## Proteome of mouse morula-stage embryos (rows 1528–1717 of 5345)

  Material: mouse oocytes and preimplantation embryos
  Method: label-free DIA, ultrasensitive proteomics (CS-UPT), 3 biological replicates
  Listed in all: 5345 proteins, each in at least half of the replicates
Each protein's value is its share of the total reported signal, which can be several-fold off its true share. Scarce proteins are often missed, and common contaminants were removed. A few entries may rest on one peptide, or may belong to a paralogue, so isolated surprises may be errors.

| Rank | Gene | Name | Abundance (ppm) | Detected in |
| --- | --- | --- | --- | --- |
| 1528 | Gldc | Glycine dehydrogenase (decarboxylating), mitochondrial | 87 | 3/3 |
| 1529 | Nedd8 | Ubiquitin-like protein NEDD8 | 87 | 3/3 |
| 1530 | Fbp1 | Fructose-1,6-bisphosphatase 1 | 87 | 3/3 |
| 1531 | Trappc1 | Trafficking protein particle complex subunit 1 | 87 | 3/3 |
| 1532 | Tmsb10 | Thymosin beta-10 | 86 | 3/3 |
| 1533 | Tbc1d1 | TBC1 domain family member 1 | 86 | 3/3 |
| 1534 | Dnajc11 | DnaJ homolog subfamily C member 11 | 86 | 3/3 |
| 1535 | Rab9a | Ras-related protein Rab-9A | 86 | 3/3 |
| 1536 | Syngr3 | Synaptogyrin-3 | 86 | 3/3 |
| 1537 | Lsm2 | U6 snRNA-associated Sm-like protein LSm2 | 86 | 3/3 |
| 1538 | Rabif | Guanine nucleotide exchange factor MSS4 | 86 | 3/3 |
| 1539 | U2surp | U2 snRNP-associated SURP motif-containing protein | 86 | 3/3 |
| 1540 | Akap8 | A-kinase anchor protein 8 | 86 | 3/3 |
| 1541 | Psmc3 | 26S proteasome regulatory subunit 6A | 86 | 3/3 |
| 1542 | Mtr | Methionine synthase | 86 | 3/3 |
| 1543 | Gata6 | Transcription factor GATA-6 | 86 | 3/3 |
| 1544 | Phf14 | PHD finger protein 14 | 86 | 3/3 |
| 1545 | Itgav | Integrin alpha-V | 86 | 3/3 |
| 1546 | Ttc4 | Tetratricopeptide repeat protein 4 | 86 | 3/3 |
| 1547 | Pik3c3 | Phosphatidylinositol 3-kinase catalytic subunit type 3 | 86 | 3/3 |
| 1548 | Rbm25 | RNA-binding protein 25 | 86 | 3/3 |
| 1549 | Atg7 | Ubiquitin-like modifier-activating enzyme ATG7 | 86 | 3/3 |
| 1550 | Ptbp3 | Polypyrimidine tract-binding protein 3 | 86 | 3/3 |
| 1551 | Chmp1b1 | Charged multivesicular body protein 1B1 | 85 | 3/3 |
| 1552 | Znf296 | Zinc finger protein 296 | 85 | 3/3 |
| 1553 | Zfyve16 | Zinc finger FYVE domain-containing protein 16 | 85 | 3/3 |
| 1554 | Pnn | Pinin | 85 | 3/3 |
| 1555 | Pbdc1 | Protein PBDC1 | 85 | 3/3 |
| 1556 | Alyref | THO complex subunit 4 | 85 | 3/3 |
| 1557 | Fermt2 | Fermitin family homolog 2 | 85 | 3/3 |
| 1558 | Sptan1 | Spectrin alpha chain, non-erythrocytic 1 | 85 | 3/3 |
| 1559 | Thnsl1 | Threonine synthase-like 1 | 85 | 3/3 |
| 1560 | Mgst3 | Glutathione S-transferase 3, mitochondrial | 85 | 3/3 |
| 1561 | Vma12 | Vacuolar ATPase assembly protein VMA12 | 85 | 3/3 |
| 1562 | Actl6a | Actin-like protein 6A | 85 | 3/3 |
| 1563 | Sptbn1 | Spectrin beta chain, non-erythrocytic 1 | 85 | 3/3 |
| 1564 | Crkl | Crk-like protein | 85 | 3/3 |
| 1565 | Twf1 | Twinfilin-1 | 84 | 3/3 |
| 1566 | Acot9 | Acyl-coenzyme A thioesterase 9, mitochondrial | 84 | 3/3 |
| 1567 | Cdipt | CDP-diacylglycerol--inositol 3-phosphatidyltransferase | 84 | 3/3 |
| 1568 | Acot3 | Acyl-coenzyme A thioesterase 3 | 84 | 3/3 |
| 1569 | Yars2 | Tyrosine--tRNA ligase, mitochondrial | 84 | 3/3 |
| 1570 | Ddah1 | N(G),N(G)-dimethylarginine dimethylaminohydrolase 1 | 84 | 3/3 |
| 1571 | Eef1e1 | Eukaryotic translation elongation factor 1 epsilon-1 | 84 | 3/3 |
| 1572 | Coro7 | Coronin-7 | 84 | 3/3 |
| 1573 | Tbcc | Tubulin-specific chaperone C | 84 | 3/3 |
| 1574 | Hdgfl2 | Hepatoma-derived growth factor-related protein 2 | 83 | 3/3 |
| 1575 | Fam98a | Protein FAM98A | 83 | 3/3 |
| 1576 | RTRAF | RNA transcription, translation and transport factor protein | 83 | 3/3 |
| 1577 | Ptpn6 | Tyrosine-protein phosphatase non-receptor type 6 | 83 | 3/3 |
| 1578 | Endog | Endonuclease G, mitochondrial | 83 | 3/3 |
| 1579 | Rpl10 | Large ribosomal subunit protein uL16 | 83 | 3/3 |
| 1580 | Acp6 | Lysophosphatidic acid phosphatase type 6 | 83 | 3/3 |
| 1581 | Cyth2 | Cytohesin-2 | 83 | 3/3 |
| 1582 | Inpp5f | Phosphatidylinositide phosphatase SAC2 | 83 | 3/3 |
| 1583 | Stbd1 | Starch-binding domain-containing protein 1 | 83 | 3/3 |
| 1584 | Ganab | Neutral alpha-glucosidase AB | 83 | 3/3 |
| 1585 | Dctn3 | Dynactin subunit 3 | 83 | 3/3 |
| 1586 | Cstf2 | Cleavage stimulation factor subunit 2 | 83 | 3/3 |
| 1587 | Dop1b | Protein DOP1B | 83 | 3/3 |
| 1588 | Kpna7 | Importin subunit alpha-8 | 83 | 3/3 |
| 1589 | Acsl4 | Long-chain-fatty-acid--CoA ligase 4 | 82 | 3/3 |
| 1590 | Hax1 | HCLS1-associated protein X-1 | 82 | 3/3 |
| 1591 | Nomo1 | BOS complex subunit NOMO1 | 82 | 3/3 |
| 1592 | Wdr26 | WD repeat-containing protein 26 | 82 | 3/3 |
| 1593 | Ybx3 | Y-box-binding protein 3 | 82 | 3/3 |
| 1594 | Pdap1 | 28 kDa heat- and acid-stable phosphoprotein | 82 | 3/3 |
| 1595 | Exoc1 | Exocyst complex component 1 | 82 | 3/3 |
| 1596 | Ndufb11 | NADH dehydrogenase [ubiquinone] 1 beta subcomplex subunit 11, mitochondrial | 82 | 3/3 |
| 1597 | Aspm | Abnormal spindle-like microcephaly-associated protein homolog | 82 | 3/3 |
| 1598 | Slc25a35 | Solute carrier family 25 member 35 | 82 | 3/3 |
| 1599 | Wdr48 | WD repeat-containing protein 48 | 81 | 3/3 |
| 1600 | Atp6v1g1 | V-type proton ATPase subunit G 1 | 81 | 3/3 |
| 1601 | Dcun1d5 | DCN1-like protein 5 | 81 | 3/3 |
| 1602 | Nup107 | Nuclear pore complex protein Nup107 | 81 | 3/3 |
| 1603 | Hspa1b/Hspa1a | Heat shock 70 kDa protein 1B | 81 | 3/3 |
| 1604 | Vars1 | Valine--tRNA ligase | 81 | 3/3 |
| 1605 | Arl2 | ADP-ribosylation factor-like protein 2 | 81 | 3/3 |
| 1606 | Mapk8 | Mitogen-activated protein kinase 8 | 81 | 3/3 |
| 1607 | Cenpe | Centromere-associated protein E | 81 | 3/3 |
| 1608 | Kif2a | Kinesin-like protein KIF2A | 81 | 3/3 |
| 1609 | Sdad1 | Protein SDA1 homolog | 81 | 3/3 |
| 1610 | Isca1 | Iron-sulfur cluster assembly 1 homolog, mitochondrial | 81 | 3/3 |
| 1611 | Hdgf | Hepatoma-derived growth factor | 81 | 3/3 |
| 1612 | Rab3gap1 | Rab3 GTPase-activating protein catalytic subunit | 81 | 3/3 |
| 1613 | Sh3glb2 | Endophilin-B2 | 81 | 3/3 |
| 1614 | Snrpe | Small nuclear ribonucleoprotein E | 81 | 3/3 |
| 1615 | Cd2bp2 | CD2 antigen cytoplasmic tail-binding protein 2 | 81 | 3/3 |
| 1616 | Dnttip2 | Deoxynucleotidyltransferase terminal-interacting protein 2 | 81 | 3/3 |
| 1617 | Mrto4 | mRNA turnover protein 4 homolog | 81 | 3/3 |
| 1618 | Ccdc50 | Coiled-coil domain-containing protein 50 | 80 | 3/3 |
| 1619 | Imp4 | U3 small nucleolar ribonucleoprotein protein IMP4 | 80 | 3/3 |
| 1620 | Upf2 | Regulator of nonsense transcripts 2 | 80 | 3/3 |
| 1621 | Ppan | Suppressor of SWI4 1 homolog | 80 | 3/3 |
| 1622 | Lman2 | Vesicular integral-membrane protein VIP36 | 80 | 3/3 |
| 1623 | Glrx5 | Glutaredoxin-related protein 5, mitochondrial | 80 | 3/3 |
| 1624 | Asf1b | Histone chaperone ASF1B | 80 | 3/3 |
| 1625 | Pnpo | Pyridoxine-5'-phosphate oxidase | 80 | 3/3 |
| 1626 | Ahcyl2 | Putative adenosylhomocysteinase 3 | 80 | 3/3 |
| 1627 | Thrap3 | Thyroid hormone receptor-associated protein 3 | 80 | 3/3 |
| 1628 | Ap2s1 | AP-2 complex subunit sigma | 80 | 3/3 |
| 1629 | Lsm8 | U6 snRNA-associated Sm-like protein LSm8 | 80 | 3/3 |
| 1630 | Igf2bp1 | Insulin-like growth factor 2 mRNA-binding protein 1 | 80 | 3/3 |
| 1631 | Gspt1 | Eukaryotic peptide chain release factor GTP-binding subunit ERF3A | 80 | 3/3 |
| 1632 | Q9D937 | Uncharacterized protein C11orf98 homolog | 80 | 3/3 |
| 1633 | Xrcc5 | X-ray repair cross-complementing protein 5 | 80 | 3/3 |
| 1634 | Chordc1 | Cysteine and histidine-rich domain-containing protein 1 | 80 | 3/3 |
| 1635 | Gak | Cyclin-G-associated kinase | 79 | 3/3 |
| 1636 | Uvrag | UV radiation resistance-associated protein | 79 | 3/3 |
| 1637 | Snx27 | Sorting nexin-27 | 79 | 3/3 |
| 1638 | Ube2l3 | Ubiquitin-conjugating enzyme E2 L3 | 79 | 3/3 |
| 1639 | Dtx2 | Probable E3 ubiquitin-protein ligase DTX2 | 79 | 3/3 |
| 1640 | Rbbp7 | Histone-binding protein RBBP7 | 79 | 3/3 |
| 1641 | Camsap3 | Calmodulin-regulated spectrin-associated protein 3 | 79 | 3/3 |
| 1642 | Dhx15 | ATP-dependent RNA helicase DHX15 | 79 | 3/3 |
| 1643 | Ranbp2 | E3 SUMO-protein ligase RanBP2 | 79 | 3/3 |
| 1644 | Tm9sf4 | Transmembrane 9 superfamily member 4 | 79 | 3/3 |
| 1645 | Lyz1 | Lysozyme C-1 | 79 | 3/3 |
| 1646 | Acat2 | Acetyl-CoA acetyltransferase, cytosolic | 78 | 3/3 |
| 1647 | Pex11b | Peroxisomal membrane protein 11B | 78 | 3/3 |
| 1648 | Vamp3 | Vesicle-associated membrane protein 3 | 78 | 3/3 |
| 1649 | Pld3 | 5'-3' exonuclease PLD3 | 78 | 3/3 |
| 1650 | Noc4l | Nucleolar complex protein 4 homolog | 78 | 3/3 |
| 1651 | Wdr37 | WD repeat-containing protein 37 | 78 | 3/3 |
| 1652 | Wnk2 | Serine/threonine-protein kinase WNK2 | 78 | 3/3 |
| 1653 | Aldh5a1 | Succinate-semialdehyde dehydrogenase, mitochondrial | 78 | 3/3 |
| 1654 | Arfip1 | Arfaptin-1 | 78 | 3/3 |
| 1655 | Trip12 | E3 ubiquitin-protein ligase TRIP12 | 78 | 3/3 |
| 1656 | Khdc1b | KH homology domain-containing protein 1B | 78 | 3/3 |
| 1657 | Gss | Glutathione synthetase | 78 | 3/3 |
| 1658 | Rfc4 | Replication factor C subunit 4 | 78 | 3/3 |
| 1659 | Rbm8a | RNA-binding protein 8A | 78 | 3/3 |
| 1660 | Cbr4 | 3-oxoacyl-[acyl-carrier-protein] reductase | 78 | 3/3 |
| 1661 | Adcy6 | Adenylate cyclase type 6 | 78 | 3/3 |
| 1662 | Ptgfrn | Prostaglandin F2 receptor negative regulator | 78 | 3/3 |
| 1663 | Aven | Cell death regulator Aven | 77 | 3/3 |
| 1664 | Prmt1 | Protein arginine N-methyltransferase 1 | 77 | 3/3 |
| 1665 | Adpgk | ADP-dependent glucokinase | 77 | 3/3 |
| 1666 | Polr2a | DNA-directed RNA polymerase II subunit RPB1 | 77 | 3/3 |
| 1667 | Naa11 | N-alpha-acetyltransferase 11 | 77 | 3/3 |
| 1668 | Nfatc2ip | NFATC2-interacting protein | 77 | 3/3 |
| 1669 | Cpsf3 | Cleavage and polyadenylation specificity factor subunit 3 | 77 | 3/3 |
| 1670 | Pter | N-acetyltaurine hydrolase | 77 | 3/3 |
| 1671 | Gtse1 | G2 and S phase-expressed protein 1 | 77 | 3/3 |
| 1672 | Btrc | F-box/WD repeat-containing protein 1A | 77 | 3/3 |
| 1673 | Itsn2 | Intersectin-2 | 77 | 3/3 |
| 1674 | Usp19 | Ubiquitin carboxyl-terminal hydrolase 19 | 77 | 3/3 |
| 1675 | Akirin2 | Akirin-2 | 77 | 3/3 |
| 1676 | Cd55 | Complement decay-accelerating factor, GPI-anchored | 77 | 3/3 |
| 1677 | Eno3 | Beta-enolase | 77 | 2/3 |
| 1678 | Slc35b2 | Adenosine 3'-phospho 5'-phosphosulfate transporter 1 | 77 | 3/3 |
| 1679 | Mcl1 | Induced myeloid leukemia cell differentiation protein Mcl-1 homolog | 77 | 3/3 |
| 1680 | Ktn1 | Kinectin | 76 | 3/3 |
| 1681 | Renbp | N-acylglucosamine 2-epimerase | 76 | 3/3 |
| 1682 | Nudcd2 | NudC domain-containing protein 2 | 76 | 3/3 |
| 1683 | Gng12 | Guanine nucleotide-binding protein G(I)/G(S)/G(O) subunit gamma-12 | 76 | 3/3 |
| 1684 | Prc1 | Protein regulator of cytokinesis 1 | 76 | 3/3 |
| 1685 | Abr | Active breakpoint cluster region-related protein | 76 | 3/3 |
| 1686 | Nmral1 | NmrA-like family domain-containing protein 1 | 76 | 3/3 |
| 1687 | Macf1 | Microtubule-actin cross-linking factor 1, isoforms 1/2/3/4 | 76 | 3/3 |
| 1688 | Dohh | Deoxyhypusine hydroxylase | 76 | 3/3 |
| 1689 | H1.8 | Histone H1.8 | 76 | 3/3 |
| 1690 | Cers2 | Ceramide synthase 2 | 76 | 3/3 |
| 1691 | Ptpn23 | Tyrosine-protein phosphatase non-receptor type 23 | 76 | 3/3 |
| 1692 | Ppm1g | Protein phosphatase 1G | 76 | 3/3 |
| 1693 | Nr2c1 | Nuclear receptor subfamily 2 group C member 1 | 76 | 3/3 |
| 1694 | Elavl1 | ELAV-like protein 1 | 76 | 3/3 |
| 1695 | Slc30a9 | Proton-coupled zinc antiporter SLC30A9, mitochondrial | 76 | 3/3 |
| 1696 | Gsta2 | Glutathione S-transferase A2 | 76 | 3/3 |
| 1697 | Pelp1 | Proline-, glutamic acid- and leucine-rich protein 1 | 76 | 3/3 |
| 1698 | Snrpd1 | Small nuclear ribonucleoprotein Sm D1 | 76 | 3/3 |
| 1699 | Ddx54 | ATP-dependent RNA helicase DDX54 | 75 | 3/3 |
| 1700 | Eefsec | Selenocysteine-specific elongation factor | 75 | 3/3 |
| 1701 | Ube2e3/Ube2e2 | Ubiquitin-conjugating enzyme E2 E3 | 75 | 3/3 |
| 1702 | Degs1 | Sphingolipid delta(4)-desaturase DES1 | 75 | 3/3 |
| 1703 | Gorasp2 | Golgi reassembly-stacking protein 2 | 75 | 3/3 |
| 1704 | Cyb5a | Cytochrome b5 | 75 | 3/3 |
| 1705 | Ndufb3 | NADH dehydrogenase [ubiquinone] 1 beta subcomplex subunit 3 | 75 | 3/3 |
| 1706 | Meak7 | MTOR-associated protein MEAK7 | 75 | 3/3 |
| 1707 | Mob1b/Mob1a | MOB kinase activator 1B | 75 | 3/3 |
| 1708 | Kiaa2013 | Uncharacterized protein KIAA2013 | 75 | 3/3 |
| 1709 | Mark2 | Serine/threonine-protein kinase MARK2 | 75 | 3/3 |
| 1710 | Tacc2 | Transforming acidic coiled-coil-containing protein 2 | 75 | 3/3 |
| 1711 | Armc1 | Armadillo repeat-containing protein 1 | 75 | 3/3 |
| 1712 | Ctsz | Cathepsin Z | 75 | 3/3 |
| 1713 | Ppp2r5c | Serine/threonine-protein phosphatase 2A 56 kDa regulatory subunit gamma isoform | 74 | 3/3 |
| 1714 | Tyms | Thymidylate synthase | 74 | 3/3 |
| 1715 | Slc44a2 | Choline transporter-like protein 2 | 74 | 3/3 |
| 1716 | Spast | Spastin | 74 | 3/3 |
| 1717 | Tcof1 | Treacle protein | 74 | 3/3 |